## Proteome changes in human LUHMES cells after 15 days of neuronal differentiation [1-317 of 2856]

LUHMES cells are human embryonic mesencephalic precursors kept dividing by a tetracycline-regulated v-myc gene. Differentiation medium containing doxycycline, GDNF and cAMP shuts off v-myc, stops proliferation and turns the cells into dopaminergic-like neurons. Here wild-type cells after 15 days of differentiation are compared with the same cells while still proliferating.

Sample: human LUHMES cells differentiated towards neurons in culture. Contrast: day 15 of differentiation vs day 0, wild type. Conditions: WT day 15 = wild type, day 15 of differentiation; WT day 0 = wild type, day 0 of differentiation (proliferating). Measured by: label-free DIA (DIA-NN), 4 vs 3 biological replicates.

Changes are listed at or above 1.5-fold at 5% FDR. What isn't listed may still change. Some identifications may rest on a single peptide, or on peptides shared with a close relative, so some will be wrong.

Of 5569 proteins tested, 1580 were higher and 1276 lower in “WT day 15” than in “WT day 0”.

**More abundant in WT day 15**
- RUFY3	51-fold, 4/4 agree
- NEFM	51-fold, 4/4 agree
- GPC2	48-fold, 4/4 agree
- DPYSL3	41-fold, 4/4 agree
- CNTN1	34-fold, 4/4 agree
- RTN1	30-fold, 4/4 agree
- HPCAL1	29-fold, 4/4 agree
- ANXA2	28-fold, 4/4 agree
- SNCG	27-fold, 4/4 agree
- FRMD4A	26-fold, 4/4 agree
- NEFL	26-fold, 4/4 agree
- GDAP1	24-fold, 4/4 agree
- GDPD1	21-fold, 4/4 agree
- MTCL3	21-fold, 4/4 agree
- SYP	20-fold, 4/4 agree
- H1-0	19-fold, 4/4 agree
- MYO5A	19-fold, 4/4 agree
- TUBA3C/TUBA3D/TUBA3E	19-fold, 4/4 agree
- GAP43	19-fold, 4/4 agree
- ATP1B1	17-fold, 4/4 agree
- GDI1	16-fold, 4/4 agree
- GPM6A	16-fold, 4/4 agree
- RAB3A	16-fold, 4/4 agree
- CRMP1	16-fold, 4/4 agree
- TUBB2A	15-fold, 4/4 agree
- PGM2L1	15-fold, 4/4 agree
- ATL1	15-fold, 4/4 agree
- SCRN1	15-fold, 4/4 agree
- RHOC	15-fold, 4/4 agree
- TMSB4X	14-fold, 4/4 agree
- PAK1	14-fold, 4/4 agree
- PLXNA4	14-fold, 4/4 agree
- RAB2B	13-fold, 4/4 agree
- SH3BGRL3	13-fold, 4/4 agree
- GPRIN1	13-fold, 4/4 agree
- NGFR	13-fold, 4/4 agree
- DDAH2	13-fold, 4/4 agree
- GAA	13-fold, 4/4 agree
- NAXD	12-fold, 4/4 agree
- STX12	12-fold, 4/4 agree
- LASP1	12-fold, 4/4 agree
- CORO1A	12-fold, 4/4 agree
- GRIPAP1	12-fold, 4/4 agree
- CXADR	11-fold, 4/4 agree
- ATP8A1	11-fold, 4/4 agree
- CACNA2D1	11-fold, 4/4 agree
- ATAT1	11-fold, 4/4 agree
- ADD2	11-fold, 4/4 agree
- CRIP2	11-fold, 4/4 agree
- KDM5B	11-fold, 4/4 agree
- BASP1	11-fold, 4/4 agree
- VANGL2	11-fold, 4/4 agree
- ASMTL	10-fold, 4/4 agree
- GFRA1	10-fold, 4/4 agree
- NAGK	10-fold, 4/4 agree
- MEST	10-fold, 4/4 agree
- NAV1	10-fold, 4/4 agree
- SCAI	9.8-fold, 4/4 agree
- CTNND2	9.8-fold, 4/4 agree
- STXBP1	9.8-fold, 4/4 agree
- CCNY	9.7-fold, 4/4 agree
- ITM2C	9.6-fold, 4/4 agree
- SFXN3	9.6-fold, 4/4 agree
- SUN2	9.4-fold, 4/4 agree
- PPP1R17	9.2-fold, 4/4 agree
- RIPOR1	9-fold, 4/4 agree
- GNAQ	9-fold, 4/4 agree
- SRR	9-fold, 4/4 agree
- RAP2A	9-fold, 3/3 agree
- NEDD4L	8.9-fold, 4/4 agree
- SRGAP3	8.8-fold, 4/4 agree
- KIDINS220	8.7-fold, 4/4 agree
- DNM1	8.6-fold, 4/4 agree
- ASAH1	8.5-fold, 4/4 agree
- CEND1	8.4-fold, 4/4 agree
- ALDOC	8.3-fold, 4/4 agree
- ACP2	8.3-fold, 4/4 agree
- ELAVL2	8.2-fold, 4/4 agree
- INPP4A	8.2-fold, 4/4 agree
- RAB6B	8-fold, 4/4 agree

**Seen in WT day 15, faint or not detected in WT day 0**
- INA	4/4 replicates
- DCX	4/4 replicates
- GNG2	4/4 replicates
- TAGLN3	4/4 replicates
- MAP2	4/4 replicates
- ELAVL3	4/4 replicates
- PRPH	4/4 replicates
- DCLK1	4/4 replicates
- L1CAM	4/4 replicates
- ALCAM	4/4 replicates
- MAPRE3	4/4 replicates
- EDIL3	4/4 replicates
- PALM	4/4 replicates
- GNAO1	4/4 replicates
- SYT1	4/4 replicates
- CNTN2	4/4 replicates
- SEPTIN3	4/4 replicates
- REM2	4/4 replicates
- SEPTIN5	4/4 replicates
- AKR1C1	4/4 replicates
- CRABP1	4/4 replicates
- FBXO2	4/4 replicates
- MAP6	4/4 replicates
- NFASC	4/4 replicates
- GDAP1L1	4/4 replicates
- GNAZ	4/4 replicates
- PCP4	4/4 replicates
- ROBO2	4/4 replicates
- LSAMP	4/4 replicates
- PCSK1N	4/4 replicates
- PLXNA3	4/4 replicates
- P2RX3	4/4 replicates
- PADI2	4/4 replicates
- TMEM35A	4/4 replicates
- PPP2R5B	4/4 replicates
- CPE	4/4 replicates
- CADM2	4/4 replicates
- ADGRG1	4/4 replicates
- FAM241B	4/4 replicates
- CNTFR	4/4 replicates
- SLC6A3	4/4 replicates
- CADM4	4/4 replicates
- SST	4/4 replicates
- TPPP3	4/4 replicates
- IGSF3	4/4 replicates
- AGPAT1	4/4 replicates
- FBLL1	4/4 replicates
- PKIA	4/4 replicates
- EFNB3	4/4 replicates
- EPB41L1	4/4 replicates
- REEP1	4/4 replicates
- STX1B	4/4 replicates
- SMPD3	4/4 replicates
- DCC	4/4 replicates
- DLG3	4/4 replicates
- REEP2	4/4 replicates
- TMOD2	4/4 replicates
- ARL8A	4/4 replicates
- PRRT2	4/4 replicates
- SYN1	4/4 replicates
- AAK1	4/4 replicates
- RBP1	4/4 replicates
- PITPNM1	4/4 replicates
- LINGO1	4/4 replicates
- CACNA2D2	4/4 replicates
- DNER	4/4 replicates
- RAB39B	4/4 replicates
- STX1A	4/4 replicates
- TMEM163	4/4 replicates
- SYT11	4/4 replicates
- TPPP	4/4 replicates
- NECAB2	4/4 replicates
- SLC44A2	4/4 replicates
- SLC16A3	4/4 replicates
- ATP9A	4/4 replicates
- ONECUT2	4/4 replicates
- MDGA1	4/4 replicates
- SLC17A6	4/4 replicates
- SCG2	4/4 replicates
- SV2A	4/4 replicates

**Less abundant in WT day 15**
- SLC1A3	35-fold, 3/3 agree
- ASS1	16-fold, 4/4 agree
- QKI	15-fold, 3/3 agree
- YBX3	15-fold, 4/4 agree
- KIF20A	14-fold, 2/2 agree
- RPL22L1	13-fold, 4/4 agree
- PALD1	12-fold, 2/2 agree
- UHRF1	11-fold, 4/4 agree
- SLX9	11-fold, 3/3 agree
- MGST1	10-fold, 2/2 agree
- AURKB	10-fold, 3/3 agree
- RPIA	10-fold, 3/3 agree
- S100A4	9.9-fold, 3/3 agree
- SKP2	9.7-fold, 2/2 agree
- UBASH3B	9.4-fold, 3/3 agree
- LYAR	9.4-fold, 4/4 agree
- NTHL1	9.2-fold, 3/3 agree
- DNAAF5	9.1-fold, 4/4 agree
- GNG12	8.8-fold, 4/4 agree
- TYMS	8.8-fold, 4/4 agree
- UBE2S	8.7-fold, 3/3 agree
- TIMM17A	8.6-fold, 3/3 agree
- UBE2C	8.5-fold, 3/3 agree
- AK6	8.4-fold, 2/2 agree
- CENPP	8.4-fold, 2/2 agree
- WDR12	8.2-fold, 3/3 agree
- ERAL1	8.2-fold, 3/3 agree
- DIMT1	8.2-fold, 4/4 agree
- KIF22	8.1-fold, 3/3 agree
- SLC1A5	8.1-fold, 4/4 agree
- TOP2A	8-fold, 4/4 agree
- RIOX2	8-fold, 3/3 agree
- WDR74	7.9-fold, 3/3 agree
- KIF11	7.9-fold, 3/3 agree
- PRIM2	7.8-fold, 4/4 agree
- UTP20	7.8-fold, 4/4 agree
- KIF2C	7.8-fold, 2/2 agree
- CENPF	7.7-fold, 2/2 agree
- CENPH	7.6-fold, 2/2 agree
- CKS1B	7.3-fold, 3/3 agree
- YRDC	7.3-fold, 3/3 agree
- RRM2	7.2-fold, 3/3 agree
- TRIP13	7.1-fold, 4/4 agree
- LARP4	7-fold, 4/4 agree
- PNO1	6.8-fold, 3/3 agree
- MKI67	6.7-fold, 4/4 agree
- NSA2	6.6-fold, 3/3 agree
- DDX21	6.6-fold, 4/4 agree
- LMNA	6.6-fold, 3/3 agree
- LTV1	6.6-fold, 2/2 agree
- CMBL	6.5-fold, 3/3 agree
- UBE2T	6.5-fold, 4/4 agree
- BAG2	6.5-fold, 4/4 agree
- RRP12	6.4-fold, 4/4 agree
- DHFR	6.4-fold, 3/3 agree
- TSR1	6.4-fold, 3/3 agree
- NOP53	6.4-fold, 3/3 agree
- NPM3	6.3-fold, 3/3 agree
- UTP25	6.3-fold, 3/3 agree
- CD320	6.3-fold, 3/3 agree
- RRP15	6.2-fold, 3/3 agree
- CLUH	6.2-fold, 4/4 agree
- NOB1	6.1-fold, 3/3 agree
- UGT8	6.1-fold, 3/3 agree
- CFAP298	6.1-fold, 4/4 agree
- MYBBP1A	6.1-fold, 4/4 agree
- CIP2A	6-fold, 3/3 agree
- NCAPD2	6-fold, 4/4 agree
- SRPK1	5.9-fold, 4/4 agree
- BOP1	5.9-fold, 4/4 agree
- UCK2	5.9-fold, 4/4 agree
- MCM4	5.9-fold, 4/4 agree
- MRFAP1	5.9-fold, 3/3 agree
- DDX47	5.9-fold, 4/4 agree
- NOP2	5.9-fold, 4/4 agree
- DDX56	5.9-fold, 4/4 agree
- BRAT1	5.8-fold, 4/4 agree
- POLR1E	5.8-fold, 3/3 agree
- DDX31	5.7-fold, 2/2 agree

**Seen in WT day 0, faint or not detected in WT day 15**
- MYO19	3/3 replicates
- PLK1	3/3 replicates
- CCNB1	3/3 replicates
- GMNN	3/3 replicates
- RPF1	3/3 replicates
- AURKA	3/3 replicates
- CDC20	3/3 replicates
- CHEK1	3/3 replicates
- TPX2	3/3 replicates
- PBK	3/3 replicates
- CCNA2	3/3 replicates
- BIRC5	3/3 replicates
- CCDC59	3/3 replicates
- NOPCHAP1	3/3 replicates
- CKS2	3/3 replicates
- CCNB2	3/3 replicates
- SLC38A5	3/3 replicates
- PCLAF	3/3 replicates
- BUB1B	3/3 replicates
- DNA2	3/3 replicates
- CHAF1A	3/3 replicates
- EEF2K	3/3 replicates
- FANCD2	3/3 replicates
- TONSL	3/3 replicates
- KNSTRN	3/3 replicates
- TNNC2	3/3 replicates
- NUSAP1	3/3 replicates
- IFRD2	3/3 replicates
- RPP14	3/3 replicates
- ATP1A2	3/3 replicates
- PAWR	3/3 replicates
- CARNMT1	3/3 replicates
- TWSG1	3/3 replicates
- MBNL1	3/3 replicates
- AGTRAP	3/3 replicates
- INO80E	3/3 replicates
- ORC6	3/3 replicates
- SNAP23	3/3 replicates
- INO80C	3/3 replicates
- TNKS	3/3 replicates
- ZWINT	3/3 replicates
- EEF1AKMT4	3/3 replicates
- PSRC1	3/3 replicates
- SPAG5	3/3 replicates
- PROM1	3/3 replicates
- ERCC6L	3/3 replicates
- TFAP4	3/3 replicates
- MTFR1	3/3 replicates
- DNMBP	3/3 replicates
- PLA2G4A	3/3 replicates
- ACTR8	3/3 replicates
- PINX1	3/3 replicates
- TSPO	3/3 replicates
- MGA	3/3 replicates
- ANXA4	3/3 replicates
- METTL5	3/3 replicates
- SKA3	3/3 replicates
- GTSE1	3/3 replicates
- PUS7L	3/3 replicates
- PACSIN3	3/3 replicates
- PIMREG	3/3 replicates
- POLR3G	3/3 replicates
- CPNE8	3/3 replicates
- DYNC2I2	3/3 replicates
- HMMR	3/3 replicates
- TRIP6	3/3 replicates
- REXO4	3/3 replicates
- MTRR	3/3 replicates
- SSNA1	3/3 replicates
- PKN3	3/3 replicates
- TIPIN	3/3 replicates
- ECT2	3/3 replicates
- ZIC2	3/3 replicates
- POLE2	3/3 replicates
- CENPM	3/3 replicates
- SAC3D1	3/3 replicates
- POLR3K	3/3 replicates
- CD99	3/3 replicates

Mitotic regulators such as PLK1, CCNB1, AURKA and CDC20 were not detected after differentiation, and S-phase proteins such as TYMS and UHRF1 fall sharply, consistent with exit from the cell cycle. Neuronal cytoskeletal and synaptic proteins (neurofilaments, doublecortin, MAP2, GAP43, synaptophysin, RAB3A) rise strongly or appear only in the neurons. The two time points also differ in medium and growth factors, so some changes reflect the culture conditions that drive differentiation.